**Os09g0570300 Os09g0570300 protein, Oryza sativa**

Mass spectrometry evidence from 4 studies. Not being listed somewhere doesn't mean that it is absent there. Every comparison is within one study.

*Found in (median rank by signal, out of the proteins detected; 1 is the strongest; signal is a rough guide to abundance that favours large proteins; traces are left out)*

- seed; rank 2200 of 6000 (1 study)
- leaf; rank 3000 of 7700 (2 studies, 2200 to 3900)
- shoot; rank 2600 of 4300 (1 study)
- shoot (Oryza sativa with Rhizoctonia solani); rank 2700 of 4300 (1 study)

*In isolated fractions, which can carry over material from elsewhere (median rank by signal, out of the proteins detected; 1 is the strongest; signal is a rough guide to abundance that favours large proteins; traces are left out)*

- leaf sheath, plasma membrane; rank 470 of 1900 (1 study)
- leaf, plasma membrane; rank 530 of 2000 (1 study)